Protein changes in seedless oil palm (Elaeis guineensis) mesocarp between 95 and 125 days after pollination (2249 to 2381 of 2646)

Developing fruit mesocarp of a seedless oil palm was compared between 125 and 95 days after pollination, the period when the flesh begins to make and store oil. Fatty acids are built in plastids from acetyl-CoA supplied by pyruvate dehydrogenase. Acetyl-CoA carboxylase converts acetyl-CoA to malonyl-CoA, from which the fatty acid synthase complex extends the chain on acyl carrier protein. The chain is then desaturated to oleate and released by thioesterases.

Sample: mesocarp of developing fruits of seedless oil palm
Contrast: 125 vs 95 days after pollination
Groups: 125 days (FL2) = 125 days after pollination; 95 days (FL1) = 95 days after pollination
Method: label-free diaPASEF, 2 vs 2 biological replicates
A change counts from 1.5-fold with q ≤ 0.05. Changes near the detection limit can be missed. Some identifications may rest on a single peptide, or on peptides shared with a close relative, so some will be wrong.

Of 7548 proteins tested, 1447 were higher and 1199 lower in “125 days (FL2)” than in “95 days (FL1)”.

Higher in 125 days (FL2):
ncbi_105060055 XP_010941943.1 uncharacterized protein LOC105060055 [1.6-fold, 2/2 agree, q=0.02]
ncbi_105033341 XP_019702180.1 protein FLX-like 3 isoform X1 [1.6-fold, 2/2 agree, q=0.01]
ncbi_105033157 XP_010906141.1 probable inactive purple acid phosphatase 1 isoform X1 [1.6-fold, 2/2 agree, q=0.04]
ncbi_105034473 XP_010907958.1 uncharacterized protein LOC105034473 isoform X1 [1.6-fold, 2/2 agree, q=0.01]
ncbi_105048192 XP_010925717.1 scopoletin glucosyltransferase-like [1.6-fold, 2/2 agree, q=0.02]
ncbi_105039198 XP_010913576.1 aldehyde dehydrogenase family 2 member B7, mitochondrial [1.6-fold, 2/2 agree, q=0.001]
ncbi_105059087 XP_010940561.1 protein SRC2 [1.6-fold, 2/2 agree, q=0.003]
ncbi_105037786 XP_010911712.2 beta-galactosidase 6 [1.6-fold, 2/2 agree, q=0.01]
ncbi_105052319 XP_010931397.1 uncharacterized protein LOC105052319 [1.6-fold, 2/2 agree, q=0.02]
ncbi_105032360 XP_010905101.1 elongation factor 2 isoform X1 [1.6-fold, 2/2 agree, q=0.001]
ncbi_105042437 XP_010917955.2 LOW QUALITY PROTEIN: putative phosphatidylglycerol/phosphatidylinositol transfer protein DDB_G0278295 [1.6-fold, 2/2 agree, q=0.01]
ncbi_105041750 XP_010917066.1 soluble inorganic pyrophosphatase 1 isoform X1 [1.6-fold, 2/2 agree, q=0.002]
ncbi_105032245 XP_010904932.1 probable ubiquitin conjugation factor E4 [1.6-fold, 2/2 agree, q=0.02]
ncbi_105055889 XP_010936201.1 branched-chain-amino-acid aminotransferase 5, chloroplastic [1.6-fold, 2/2 agree, q=0.03]
ncbi_105034351 XP_010907781.1 proline--tRNA ligase, chloroplastic/mitochondrial isoform X1 [1.6-fold, 2/2 agree, q=0.009]
ncbi_105054407 XP_010934198.1 conserved oligomeric Golgi complex subunit 4 [1.6-fold, 2/2 agree, q=0.03]
ncbi_105036031 XP_010910098.1 single myb histone 4 [1.6-fold, 2/2 agree, q=0.03]
ncbi_105042018 XP_010917422.1 uncharacterized protein LOC105042018 [1.6-fold, 2/2 agree, q=0.02]
ncbi_105058743 XP_010940068.1 pantothenate kinase 2 isoform X1 [1.6-fold, 2/2 agree, q=0.01]
ncbi_105046265 XP_010923108.1 uncharacterized protein LOC105046265 [1.6-fold, 2/2 agree, q=0.02]
ncbi_105032995 XP_010905911.1 universal stress protein PHOS32 [1.6-fold, 2/2 agree, q=0.002]
ncbi_105037348 XP_010925610.2 aspartate aminotransferase, mitochondrial [1.6-fold, 2/2 agree, q=0.01]
ncbi_105032302 XP_010905012.1 putative disease resistance protein RGA4 [1.6-fold, 2/2 agree, q=0.05]
ncbi_105047004 XP_010924068.1 photosystem II repair protein PSB27-H1, chloroplastic [1.6-fold, 2/2 agree, q=0.007]
ncbi_105047524 XP_010924771.1 reticulon-like protein B2 [1.6-fold, 2/2 agree, q=0.005]
ncbi_105049084 XP_010926932.1 probable 3-hydroxyisobutyrate dehydrogenase, mitochondrial isoform X1 [1.6-fold, 2/2 agree, q=0.04]
ncbi_105045365 XP_010921927.1 chaperone protein dnaJ 15 [1.6-fold, 2/2 agree, q=0.02]
ncbi_105061324 XP_029116599.1 acyl-CoA-binding protein isoform X1 [1.6-fold, 2/2 agree, q=0.002]
ncbi_105045248 XP_010921769.1 cullin-1 [1.6-fold, 2/2 agree, q=0.02]
ncbi_105051583 XP_010930408.1 KH domain-containing protein At1g09660/At1g09670 isoform X1 [1.6-fold, 2/2 agree, q=0.04]
ncbi_105050713 XP_010929133.1 protein transport protein SEC13 homolog B [1.6-fold, 2/2 agree, q=0.005]
ncbi_105034580 XP_010908095.1 proteasome assembly chaperone 2 [1.6-fold, 2/2 agree, q=0.02]
ncbi_105051821 XP_010930747.1 replication factor C subunit 2 [1.6-fold, 2/2 agree, q=0.03]
ncbi_105047311 XP_010924487.1 inorganic pyrophosphatase 2 [1.6-fold, 2/2 agree, q=0.03]
ncbi_105033505 XP_010906640.1 TIP41-like protein isoform X1 [1.6-fold, 2/2 agree, q=0.006]
ncbi_105042904 XP_029119755.1 LOW QUALITY PROTEIN: UDP-N-acetylmuramoyl-L-alanyl-D-glutamate--2,6-diaminopimelate ligase MurE homolog, chloroplastic [1.6-fold, 2/2 agree, q=0.02]
ncbi_105050807 XP_010929274.1 COP9 signalosome complex subunit 5a [1.6-fold, 2/2 agree, q=0.03]
ncbi_105043843 XP_010919863.2 pyruvate kinase isozyme G, chloroplastic [1.6-fold, 2/2 agree, q=0.01]
ncbi_105043826 XP_010919843.1 uncharacterized protein LOC105043826 isoform X1 [1.6-fold, 2/2 agree, q=0.03]
ncbi_105037637 XP_010911579.1 uncharacterized protein LOC105037637, partial [1.6-fold, 2/2 agree, q=0.007]
ncbi_105054252 XP_010934036.1 IAA-amino acid hydrolase ILR1-like 5 isoform X1 [1.6-fold, 2/2 agree, q=0.04]
ncbi_105039218 XP_019704252.1 importin-9 isoform X1 [1.6-fold, 2/2 agree, q=0.04]
ncbi_105036425 XP_010910495.1 putative UDP-rhamnose:rhamnosyltransferase 1 [1.6-fold, 2/2 agree, q=0.008]
ncbi_105051321 XP_010929993.1 zinc finger CCCH domain-containing protein 65 isoform X1 [1.6-fold, 2/2 agree, q=0.03]
ncbi_105059015 XP_010940440.1 elicitor-responsive protein 3 [1.6-fold, 2/2 agree, q=0.01]
ncbi_105044905 XP_010921290.1 ricin B-like lectin R40G3 [1.6-fold, 2/2 agree, q=0.001]
ncbi_105058401 XP_010939627.1 endoplasmic reticulum-Golgi intermediate compartment protein 3 [1.6-fold, 2/2 agree, q=0.006]
ncbi_105056924 XP_010937598.1 oxysterol-binding protein-related protein 3C isoform X1 [1.6-fold, 2/2 agree, q=0.008]
ncbi_105041721 XP_010917030.1 NAP1-related protein 2 [1.6-fold, 2/2 agree, q=0.004]
ncbi_105032045 XP_010904686.2 dihydropyrimidinase isoform X1 [1.6-fold, 2/2 agree, q=0.001]
ncbi_105048617 XP_010926275.1 eukaryotic translation initiation factor 3 subunit I [1.6-fold, 2/2 agree, q=0.01]
ncbi_105040026 XP_010914706.1 tRNA:m(4)X modification enzyme TRM13 homolog isoform X1 [1.6-fold, 2/2 agree, q=0.02]
ncbi_105044252 XP_010920378.1 aspartate aminotransferase, cytoplasmic [1.6-fold, 2/2 agree, q=0.001]
ncbi_105034299 XP_010907694.1 LOW QUALITY PROTEIN: fructokinase-1-like [1.6-fold, 2/2 agree, q=0.01]
ncbi_105052302 XP_010931371.1 tRNA-aminoacylation cofactor arc1 isoform X1 [1.6-fold, 2/2 agree, q=0.003]
ncbi_105056603 XP_010937159.1 malate dehydrogenase, chloroplastic [1.6-fold, 2/2 agree, q=0.008]
ncbi_105040531 XP_010915395.1 2-oxoglutarate-Fe(II) type oxidoreductase hxnY isoform X1 [1.6-fold, 2/2 agree, q=0.02]
ncbi_105058489 XP_010939741.1 glucose-6-phosphate isomerase 1, chloroplastic [1.6-fold, 2/2 agree, q=0.008]
ncbi_105058345 XP_010939579.1 beta-galactosidase 2 [1.6-fold, 2/2 agree, q=0.007]
ncbi_105048453 XP_010926061.1 protein AAR2 homolog [1.6-fold, 2/2 agree, q=0.03]
ncbi_105060739 XP_010942855.1 uncharacterized protein LOC105060739 isoform X1 [1.6-fold, 2/2 agree, q=0.02]
ncbi_105047866 XP_010925276.1 serine/threonine-protein kinase fray2 isoform X1 [1.6-fold, 2/2 agree, q=0.02]
ncbi_105035210 XP_010908972.1 importin-5 isoform X1 [1.6-fold, 2/2 agree, q=0.01]
ncbi_105035901 XP_010909913.1 cationic amino acid transporter 2, vacuolar [1.6-fold, 2/2 agree, q=0.02]
ncbi_105035570 XP_010909473.1 uncharacterized protein LOC105035570 [1.6-fold, 2/2 agree, q=0.04]
ncbi_105034311 XP_010907714.1 dnaJ protein homolog [1.6-fold, 2/2 agree, q=0.006]
ncbi_105038874 XP_010913093.1 serine hydroxymethyltransferase 4 [1.6-fold, 2/2 agree, q=0.004]

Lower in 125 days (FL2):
ncbi_105049965 XP_010928098.1 RNA-binding protein cabeza [1.6-fold, 2/2 agree, q=0.04]
ncbi_105038225 XP_019702685.1 copper transport protein ATX1 isoform X2 [1.6-fold, 2/2 agree, q=0.002]
ncbi_105042230 XP_010917651.1 sec-independent protein translocase protein TATA, chloroplastic isoform X1 [1.6-fold, 2/2 agree, q=0.006]
ncbi_105036320 XP_010910392.1 subtilisin-like protease SBT3.17 [1.6-fold, 2/2 agree, q=0.02]
ncbi_105052081 XP_010931086.1 uncharacterized protein LOC105052081 [1.6-fold, 2/2 agree, q=0.02]
ncbi_105059166 XP_010940693.1 60S ribosomal protein L21-1 [1.6-fold, 2/2 agree, q=0.03]
ncbi_105047843 XP_010925249.1 cytochrome c oxidase subunit 5b-2, mitochondrial [1.6-fold, 2/2 agree, q=0.001]
ncbi_105032745 XP_010905629.2 pathogen-associated molecular patterns-induced protein A70 [1.6-fold, 2/2 agree, q=0.02]
ncbi_105059768 XP_010941498.1 GDSL esterase/lipase LIP-4 [1.6-fold, 2/2 agree, q=0.005]
ncbi_105047197 XP_010924318.2 uncharacterized protein LOC105047197 isoform X1 [1.6-fold, 2/2 agree, q=0.02]
ncbi_105048595 XP_010926242.1 40S ribosomal protein S16 [1.6-fold, 2/2 agree, q=0.007]
ncbi_105052017 XP_010931001.1 transcription factor VIP1 [1.6-fold, 2/2 agree, q=0.02]
ncbi_105057649 XP_010938621.1 protein ecdysoneless homolog isoform X1 [1.6-fold, 2/2 agree, q=0.03]
ncbi_105046079 XP_010922877.1 uncharacterized protein LOC105046079 [1.6-fold, 2/2 agree, q=0.04]
ncbi_114913984 XP_029119308.1 uncharacterized protein LOC114913984 [1.6-fold, 2/2 agree, q=0.02]
ncbi_105033552 XP_010906717.1 inorganic phosphate transporter 2-1, chloroplastic [1.6-fold, 2/2 agree, q=0.02]
ncbi_105050303 XP_010928566.1 nucleobase-ascorbate transporter 6 [1.6-fold, 2/2 agree, q=0.04]
ncbi_105036531 XP_010910594.2 ubiquitin-like domain-containing protein CIP73 [1.6-fold, 2/2 agree, q=0.04]
ncbi_105039479 XP_010913943.1 chaperone protein dnaJ 6 [1.6-fold, 2/2 agree, q=0.04]
ncbi_105046577 XP_010923506.1 60S ribosomal protein L4 [1.6-fold, 2/2 agree, q=0.006]
ncbi_105051372 XP_010930075.1 succinate dehydrogenase subunit 5, mitochondrial isoform X1 [1.6-fold, 2/2 agree, q=0.002]
ncbi_105039526 XP_019703750.1 cinnamoyl-CoA reductase 1-like [1.6-fold, 2/2 agree, q=0.03]
ncbi_105042514 XP_010918072.1 uncharacterized protein LOC105042514 [1.6-fold, 2/2 agree, q=0.03]
ncbi_105056077 XP_010936447.1 probable 6-phosphogluconolactonase 2 [1.6-fold, 2/2 agree, q=0.02]
ncbi_105038936 XP_029118537.1 ADP,ATP carrier protein 1, mitochondrial isoform X1 [1.6-fold, 2/2 agree, q=0.05]
ncbi_105060391 XP_010942368.1 uncharacterized protein LOC105060391 [1.6-fold, 2/2 agree, q=0.03]
ncbi_105043852 XP_010919876.2 plant intracellular Ras-group-related LRR protein 5 [1.6-fold, 2/2 agree, q=0.02]
ncbi_105046663 XP_010923622.1 mitochondrial import receptor subunit TOM5 homolog [1.6-fold, 2/2 agree, q=0.009]
ncbi_105055051 XP_010935053.1 triosephosphate isomerase, chloroplastic [1.6-fold, 2/2 agree, q=0.007]
ncbi_105053618 XP_010933166.1 putative ripening-related protein 2 [1.6-fold, 2/2 agree, q=0.002]
ncbi_105052833 XP_010932084.1 plant UBX domain-containing protein 4 [1.6-fold, 2/2 agree, q=0.003]
ncbi_105059427 XP_010941022.1 casein kinase II subunit beta-1 [1.6-fold, 2/2 agree, q=0.03]
ncbi_105032709 XP_010905528.1 expansin-B16 [1.6-fold, 2/2 agree, q=0.03]
ncbi_105038554 XP_010912701.1 ras-related protein RABA2a [1.6-fold, 2/2 agree, q=0.004]
ncbi_105055097 XP_019709191.1 protein TIME FOR COFFEE isoform X1 [1.6-fold, 2/2 agree, q=0.03]
ncbi_105033208 XP_010906199.1 protein DEK isoform X1 [1.6-fold, 2/2 agree, q=0.003]
ncbi_105061521 XP_010943899.1 nucleolin isoform X1 [1.6-fold, 2/2 agree, q=0.004]
ncbi_105061006 XP_010943217.1 gallate 1-beta-glucosyltransferase [1.6-fold, 2/2 agree, q=0.03]
ncbi_105032726 XP_010905557.1 vesicle-associated protein 4-1 [1.6-fold, 2/2 agree, q=0.03]
ncbi_105059842 XP_010941603.1 probable LRR receptor-like serine/threonine-protein kinase At1g56130 isoform X1 [1.6-fold, 2/2 agree, q=0.02]
ncbi_105038214 XP_010912241.1 glycine-rich cell wall structural protein 1.0 [1.6-fold, 2/2 agree, q=0.03]
ncbi_105053206 XP_010932593.1 HMG-Y-related protein A [1.6-fold, 2/2 agree, q=0.01]
ncbi_105057458 XP_010938374.1 60S ribosomal protein L18-2 [1.6-fold, 2/2 agree, q=0.02]
ncbi_105048706 XP_010926423.3 smoothelin-like [1.6-fold, 2/2 agree, q=0.02]
ncbi_105043672 XP_029119972.1 phosphatidylserine decarboxylase proenzyme 1, mitochondrial isoform X1 [1.6-fold, 2/2 agree, q=0.03]
ncbi_105038220 XP_010912250.1 60S acidic ribosomal protein P2B [1.6-fold, 2/2 agree, q=0.004]
ncbi_12079418 YP_006073134.1 cytochrome b6 [1.6-fold, 2/2 agree, q=0.04]
ncbi_105041765 XP_010917089.1 protein BOBBER 1 [1.6-fold, 2/2 agree, q=0.004]
ncbi_105059141 XP_010940664.2 NADH dehydrogenase [ubiquinone] 1 alpha subcomplex subunit 9, mitochondrial [1.6-fold, 2/2 agree, q=0.008]
ncbi_105046370 XP_010923239.1 ribulose bisphosphate carboxylase/oxygenase activase 2, chloroplastic isoform X1 [1.6-fold, 2/2 agree, q=0.01]
ncbi_105051883 XP_010930830.1 fructose-bisphosphate aldolase, chloroplastic [1.6-fold, 2/2 agree, q=0.002]
ncbi_105036974 XP_010910991.2 peroxidase 12-like [1.6-fold, 2/2 agree, q=0.004]
ncbi_105045063 XP_010921526.1 disease resistance RPP8-like protein 3 [1.6-fold, 2/2 agree, q=0.03]
ncbi_105049524 XP_010927489.1 LOW QUALITY PROTEIN: NAC domain-containing protein 17-like [1.6-fold, 2/2 agree, q=0.02]
ncbi_105033501 XP_010906632.1 homeobox protein HOX1A isoform X1 [1.6-fold, 2/2 agree, q=0.05]
ncbi_105046908 XP_010923961.1 60S ribosomal protein L44 [1.6-fold, 2/2 agree, q=0.02]
ncbi_105046096 XP_010922894.1 probable arabinosyltransferase ARAD1 [1.6-fold, 2/2 agree, q=0.02]
ncbi_105040998 XP_010916077.1 uncharacterized protein LOC105040998 isoform X1 [1.6-fold, 2/2 agree, q=0.005]
ncbi_105039318 XP_029118622.1 LOW QUALITY PROTEIN: flocculation protein FLO11 [1.6-fold, 2/2 agree, q=0.03]
ncbi_105052681 XP_010931886.1 universal stress protein PHOS32 [1.6-fold, 2/2 agree, q=0.04]
ncbi_105052325 XP_010931400.1 uncharacterized protein LOC105052325 [1.6-fold, 2/2 agree, q=0.01]
ncbi_105047980 XP_010925447.2 pathogen-associated molecular patterns-induced protein A70 [1.6-fold, 2/2 agree, q=0.02]
ncbi_105036466 XP_010910533.1 cysteine proteinase inhibitor 1 [1.6-fold, 2/2 agree, q=0.02]
ncbi_105047712 XP_010925060.1 hypersensitive-induced response protein 1 [1.6-fold, 2/2 agree, q=0.002]
ncbi_105034272 XP_010907653.1 uncharacterized protein LOC105034272 [1.6-fold, 2/2 agree, q=0.03]
ncbi_105040415 XP_010915224.1 uncharacterized protein LOC105040415 [1.6-fold, 2/2 agree, q=0.03]